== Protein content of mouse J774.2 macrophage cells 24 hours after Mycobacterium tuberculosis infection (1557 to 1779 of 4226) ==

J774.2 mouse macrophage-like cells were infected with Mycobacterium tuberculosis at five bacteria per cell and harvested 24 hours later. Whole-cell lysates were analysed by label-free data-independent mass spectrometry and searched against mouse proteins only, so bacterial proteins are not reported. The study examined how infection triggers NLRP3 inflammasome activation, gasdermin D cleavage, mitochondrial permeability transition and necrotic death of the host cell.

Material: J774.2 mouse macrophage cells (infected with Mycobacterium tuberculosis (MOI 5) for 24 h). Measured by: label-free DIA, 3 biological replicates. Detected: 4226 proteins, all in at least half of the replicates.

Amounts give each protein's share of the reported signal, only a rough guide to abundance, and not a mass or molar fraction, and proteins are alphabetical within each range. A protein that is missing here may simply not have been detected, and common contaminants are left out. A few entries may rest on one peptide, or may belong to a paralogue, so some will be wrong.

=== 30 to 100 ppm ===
gene	accession	protein name
Acaa2	Q8BWT1	3-ketoacyl-CoA thiolase, mitochondrial
Acad9	Q8JZN5	Complex I assembly factor ACAD9, mitochondrial
Acot2	Q9QYR9	Acyl-coenzyme A thioesterase 2, mitochondrial
Adh7	Q64437	All-trans-retinol dehydrogenase [NAD(+)] ADH7
Adprh	P54923	ADP-ribosylhydrolase ARH1
Agps	Q8C0I1	Alkyldihydroxyacetonephosphate synthase, peroxisomal
Akap8	Q9DBR0	A-kinase anchor protein 8
Alox5	P48999	Polyunsaturated fatty acid 5-lipoxygenase
Amdhd2	Q8JZV7	N-acetylglucosamine-6-phosphate deacetylase
Ap3d1	O54774	AP-3 complex subunit delta-1
Arfgap2	Q99K28	ADP-ribosylation factor GTPase-activating protein 2
Arid1a	A2BH40	AT-rich interactive domain-containing protein 1A
As3mt	Q91WU5	Arsenite methyltransferase
Asl	Q91YI0	Argininosuccinate lyase
Aspscr1	Q8VBT9	Tether containing UBX domain for GLUT4
Atad3a	Q925I1	ATPase family AAA domain-containing protein 3A
Atxn10	P28658	Ataxin-10
Babam2	Q8K3W0	BRISC and BRCA1-A complex member 2
Bcap31	Q61335	B-cell receptor-associated protein 31
Bop1	P97452	Ribosome biogenesis protein BOP1
Btk	P35991	Tyrosine-protein kinase BTK
C5ar1	P30993	C5a anaphylatoxin chemotactic receptor 1
Camk2d	Q6PHZ2	Calcium/calmodulin-dependent protein kinase type II subunit delta
Ccar1	Q8CH18	Cell division cycle and apoptosis regulator protein 1
Cdk4	P30285	Cyclin-dependent kinase 4
Cebpb	P28033	CCAAT/enhancer-binding protein beta
Cfap43	E9Q7R9	Cilia- and flagella-associated protein 43
Chmp2a	Q9DB34	Charged multivesicular body protein 2a
Chmp3	Q9CQ10	Charged multivesicular body protein 3
Ciao1	Q99KN2	Probable cytosolic iron-sulfur protein assembly protein CIAO1
Clpp	O88696	ATP-dependent Clp protease proteolytic subunit, mitochondrial
Clpx	Q9JHS4	ATP-dependent clpX-like chaperone, mitochondrial
Cmas	Q99KK2	N-acylneuraminate cytidylyltransferase
Cmpk2	Q3U5Q7	UMP-CMP kinase 2, mitochondrial
Cnpy2	Q9QXT0	Protein canopy homolog 2
Cops2	P61202	COP9 signalosome complex subunit 2
Cops8	Q8VBV7	COP9 signalosome complex subunit 8
Cox7a2	P48771	Cytochrome c oxidase subunit 7A2, mitochondrial
Cyb5r1	Q9DB73	NADH-cytochrome b5 reductase 1
Dctn1	O08788	Dynactin subunit 1
Ddx27	Q921N6	Probable ATP-dependent RNA helicase DDX27
Decr1	Q9CQ62	2,4-dienoyl-CoA reductase [(3E)-enoyl-CoA-producing], mitochondrial
Dera	Q91YP3	Deoxyribose-phosphate aldolase
Dhdh	Q9DBB8	Trans-1,2-dihydrobenzene-1,2-diol dehydrogenase
Dhrs4	Q99LB2	Dehydrogenase/reductase SDR family member 4
Dis3	Q9CSH3	Exosome complex exonuclease RRP44
Dnajc9	Q91WN1	DnaJ homolog subfamily C member 9
Dock10	Q8BZN6	Dedicator of cytokinesis protein 10
Dock8	Q8C147	Dedicator of cytokinesis protein 8
Dpm1	O70152	Dolichol-phosphate mannosyltransferase subunit 1
Dynlt1	P51807	Dynein light chain Tctex-type 1
Ebp	P70245	3-beta-hydroxysteroid-Delta(8),Delta(7)-isomerase
Eif1ad	Q3THJ3	Probable RNA-binding protein EIF1AD
Elmo1	Q8BPU7	Engulfment and cell motility protein 1
Eloa	Q8CB77	Elongin-A
Emc8	O70378	ER membrane protein complex subunit 8
Eml2	Q7TNG5	Echinoderm microtubule-associated protein-like 2
Epb41	P48193	Protein 4.1
Erh	P84089	Enhancer of rudimentary homolog
Ero1a	Q8R180	ERO1-like protein alpha
Esyt1	Q3U7R1	Extended synaptotagmin-1
Exosc4	Q921I9	Exosome complex component RRP41
Exosc5	Q9CRA8	Exosome complex component RRP46
Exosc6	Q8BTW3	Exosome complex component MTR3
Exosc9	Q9JHI7	Exosome complex component RRP45
Fhl3	Q9R059	Four and a half LIM domains protein 3
Fip1l1	Q9D824	Pre-mRNA 3'-end-processing factor FIP1
Flii	Q9JJ28	Protein flightless-1 homolog
Fundc2	Q9D6K8	FUN14 domain-containing protein 2
Fxyd5	P97808	FXYD domain-containing ion transport regulator 5
Glg1	Q61543	Golgi apparatus protein 1
Gmfg	Q9ERL7	Glia maturation factor gamma
Gnl3	Q8CI11	Guanine nucleotide-binding protein-like 3
Gorasp2	Q99JX3	Golgi reassembly-stacking protein 2
Grpel1	Q99LP6	GrpE protein homolog 1, mitochondrial
Grwd1	Q810D6	Glutamate-rich WD repeat-containing protein 1
Gtf2f1	Q3THK3	General transcription factor IIF subunit 1
Gtf2f2	Q8R0A0	General transcription factor IIF subunit 2
Gtpbp1	O08582	GTP-binding protein 1
Hmox2	O70252	Heme oxygenase 2
Hnrnpul1	Q8VDM6	Heterogeneous nuclear ribonucleoprotein U-like protein 1
Hsd17b11	Q9EQ06	Estradiol 17-beta-dehydrogenase 11
Iars2	Q8BIJ6	Isoleucine--tRNA ligase, mitochondrial
Ifit3	Q64345	Interferon-induced protein with tetratricopeptide repeats 3
Inppl1	Q6P549	Phosphatidylinositol 3,4,5-trisphosphate 5-phosphatase 2
Irf2bp2	E9Q1P8	Interferon regulatory factor 2-binding protein 2
Ivd	Q9JHI5	Isovaleryl-CoA dehydrogenase, mitochondrial
Jpt1	P97825	Jupiter microtubule associated homolog 1
Krtcap2	Q5RL79	Dolichyl-diphosphooligosaccharide--protein glycosyltransferase subunit KCP2
Lactb	Q9EP89	Serine beta-lactamase-like protein LACTB, mitochondrial
Lamtor1	Q9CQ22	Ragulator complex protein LAMTOR1
Lamtor5	Q9D1L9	Ragulator complex protein LAMTOR5
Larp4	Q8BWW4	La-related protein 4
Lims1	Q99JW4	LIM and senescent cell antigen-like-containing domain protein 1
Lrrc40	Q9CRC8	Leucine-rich repeat-containing protein 40
Lyn	P25911	Tyrosine-protein kinase Lyn
Lypla2	Q9WTL7	Acyl-protein thioesterase 2
Lzic	Q8K3C3	Protein LZIC
Me1	P06801	NADP-dependent malic enzyme
Mmut	P16332	Methylmalonyl-CoA mutase, mitochondrial
Mndal	D0QMC3	Myeloid cell nuclear differentiation antigen-like protein
Mogs	Q80UM7	Mannosyl-oligosaccharide glucosidase
Morf4l2	Q9R0Q4	Mortality factor 4-like protein 2
Mrps22	Q9CXW2	Small ribosomal subunit protein mS22
Mrps23	Q8VE22	Small ribosomal subunit protein mS23
Mrps9	Q9D7N3	Small ribosomal subunit protein uS9m
Mtrex	Q9CZU3	Exosome RNA helicase MTR4
Mtx2	O88441	Metaxin-2
Myo1f	P70248	Unconventional myosin-If
Naa25	Q8BWZ3	N-alpha-acetyltransferase 25, NatB auxiliary subunit
Nat10	Q8K224	RNA cytidine acetyltransferase
Ncapd2	Q8K2Z4	Condensin complex subunit 1
Ndufa7	Q9Z1P6	NADH dehydrogenase [ubiquinone] 1 alpha subcomplex subunit 7
Ndufb9	Q9CQJ8	NADH dehydrogenase [ubiquinone] 1 beta subcomplex subunit 9
Ndufs4	Q9CXZ1	NADH dehydrogenase [ubiquinone] iron-sulfur protein 4, mitochondrial
Nfu1	Q9QZ23	NFU1 iron-sulfur cluster scaffold homolog, mitochondrial
Nhp2	Q9CRB2	H/ACA ribonucleoprotein complex subunit 2
Nmi	O35309	N-myc-interactor
Nmral1	Q8K2T1	NmrA-like family domain-containing protein 1
Npepps	Q11011	Puromycin-sensitive aminopeptidase
Nploc4	P60670	Nuclear protein localization protein 4 homolog
Nucb1	Q02819	Nucleobindin-1
Nup107	Q8BH74	Nuclear pore complex protein Nup107
Nup214	Q80U93	Nuclear pore complex protein Nup214
Nup50	Q9JIH2	Nuclear pore complex protein Nup50
Nup88	Q8CEC0	Nuclear pore complex protein Nup88
Nxf1	Q99JX7	Nuclear RNA export factor 1
Ogdh	Q60597	2-oxoglutarate dehydrogenase complex component E1
Oxsr1	Q6P9R2	Serine/threonine-protein kinase OSR1
Pak1ip1	Q9DCE5	p21-activated protein kinase-interacting protein 1
Papss1	Q60967	Bifunctional 3'-phosphoadenosine 5'-phosphosulfate synthase 1
Pepd	Q11136	Xaa-Pro dipeptidase
Pgm1	Q9D0F9	Phosphoglucomutase-1
Phpt1	Q9DAK9	14 kDa phosphohistidine phosphatase
Pik3ap1	Q9EQ32	Phosphoinositide 3-kinase adapter protein 1
Plxnb2	B2RXS4	Plexin-B2
Pmpca	Q9DC61	Mitochondrial-processing peptidase subunit alpha
Pno1	Q9CPS7	RNA-binding protein PNO1
Pnpt1	Q8K1R3	Polyribonucleotide nucleotidyltransferase 1, mitochondrial
Pol	P10400	Retrovirus-related Pol polyprotein
Pon1	P52430	Serum paraoxonase/arylesterase 1
Ppil1	Q9D0W5	Peptidyl-prolyl cis-trans isomerase-like 1
Ppm1g	Q61074	Protein phosphatase 1G
Ppp1r14b	Q62084	Protein phosphatase 1 regulatory subunit 14B
Ppp1r2	Q9DCL8	Protein phosphatase inhibitor 2
Prex1	Q69ZK0	Phosphatidylinositol 3,4,5-trisphosphate-dependent Rac exchanger 1 protein
Prmt3	Q922H1	Protein arginine N-methyltransferase 3
Prpf31	Q8CCF0	U4/U6 small nuclear ribonucleoprotein Prp31
Psip1	Q99JF8	PC4 and SFRS1-interacting protein
Psmf1	Q8BHL8	Proteasome inhibitor PI31 subunit
Psmg1	Q9JK23	Proteasome assembly chaperone 1
Psmg3	Q9CZH3	Proteasome assembly chaperone 3
Ptcd3	Q14C51	Small ribosomal subunit protein mS39
Pura	P42669	Transcriptional activator protein Pur-alpha
Purb	O35295	Transcriptional regulator protein Pur-beta
Rab3gap2	Q8BMG7	Rab3 GTPase-activating protein non-catalytic subunit
Rab8b	P61028	Ras-related protein Rab-8B
Rcc1	Q8VE37	Regulator of chromosome condensation
Rcn2	Q8BP92	Reticulocalbin-2
Rfc2	Q9WUK4	Replication factor C subunit 2
Rfc3	Q8R323	Replication factor C subunit 3
Rheb	Q921J2	GTP-binding protein Rheb
Rpf2	Q9JJ80	Ribosome production factor 2 homolog
Rps6ka1	P18653	Ribosomal protein S6 kinase alpha-1
S100a13	P97352	Protein S100-A13
Sart3	Q9JLI8	Spliceosome associated factor 3, U4/U6 recycling protein
Scamp3	O35609	Secretory carrier-associated membrane protein 3
Sec23ip	Q6NZC7	SEC23-interacting protein
Septin9	Q80UG5	Septin-9
Sfxn1	Q99JR1	Sideroflexin-1
Shmt1	P50431	Serine hydroxymethyltransferase, cytosolic
Slc25a1	Q8JZU2	Tricarboxylate transport protein, mitochondrial
Slc25a10	Q9QZD8	Mitochondrial dicarboxylate carrier
Slc7a1	Q09143	High affinity cationic amino acid transporter 1
Slfn9	B1ARD6	Schlafen family member 9
Slirp	Q9D8T7	SRA stem-loop-interacting RNA-binding protein, mitochondrial
Smap	Q9R0P4	Small acidic protein
Smc3	Q9CW03	Structural maintenance of chromosomes protein 3
Smg1	Q8BKX6	Serine/threonine-protein kinase SMG1
Snrpc	Q62241	U1 small nuclear ribonucleoprotein C
Snrpe	P62305	Small nuclear ribonucleoprotein E
Snx6	Q6P8X1	Sorting nexin-6
Spp1	P10923	Osteopontin
Sqle	P52019	Squalene monooxygenase
Sri	Q6P069	Sorcin
Srrm1	Q52KI8	Serine/arginine repetitive matrix protein 1
Srxn1	Q9D975	Sulfiredoxin-1
Stag2	O35638	Cohesin subunit SA-2
Stk10	O55098	Serine/threonine-protein kinase 10
Stt3b	Q3TDQ1	Dolichyl-diphosphooligosaccharide--protein glycosyltransferase subunit STT3B
Stxbp2	Q64324	Syntaxin-binding protein 2
Sumo2	P61957	Small ubiquitin-related modifier 2
Sypl1	O09117	Synaptophysin-like protein 1
Them6	Q80ZW2	Protein THEM6
Thoc1	Q8R3N6	THO complex subunit 1
Timm9	Q9WV98	Mitochondrial import inner membrane translocase subunit Tim9
Tma7	Q8K003	Translation machinery-associated protein 7
Tmem14c	Q9CQN6	Transmembrane protein 14C
Tmem41b	Q8K1A5	Transmembrane protein 41B
Tom1	O88746	Target of Myb1 membrane trafficking protein
Top2a	Q01320	DNA topoisomerase 2-alpha
Tsfm	Q9CZR8	Elongation factor Ts, mitochondrial
Tsr1	Q5SWD9	Pre-rRNA-processing protein TSR1 homolog
Txn2	P97493	Thioredoxin, mitochondrial
Ube2z	Q3UE37	Ubiquitin-conjugating enzyme E2 Z
Ubqln2	Q9QZM0	Ubiquilin-2
Ubr4	A2AN08	E3 ubiquitin-protein ligase UBR4
Ubtf	P25976	Nucleolar transcription factor 1
Ubxn1	Q922Y1	UBX domain-containing protein 1
Upf1	Q9EPU0	Regulator of nonsense transcripts 1
Vac14	Q80WQ2	Protein VAC14 homolog
Vcpip1	Q8CDG3	Deubiquitinating protein VCPIP1
Vps13c	Q8BX70	Intermembrane lipid transfer protein VPS13C
Vps25	Q9CQ80	Vacuolar protein-sorting-associated protein 25
Vps28	Q9D1C8	Vacuolar protein sorting-associated protein 28 homolog
Wbp11	Q923D5	WW domain-binding protein 11
Wdr12	Q9JJA4	Ribosome biogenesis protein WDR12
Wdr43	Q6ZQL4	WD repeat-containing protein 43
Wnk1	P83741	Serine/threonine-protein kinase WNK1
Xpot	Q9CRT8	Exportin-T
Zc3h11a	Q6NZF1	Zinc finger CCCH domain-containing protein 11A
Znf638	Q61464	Zinc finger protein 638
Zpr1	Q62384	Zinc finger protein ZPR1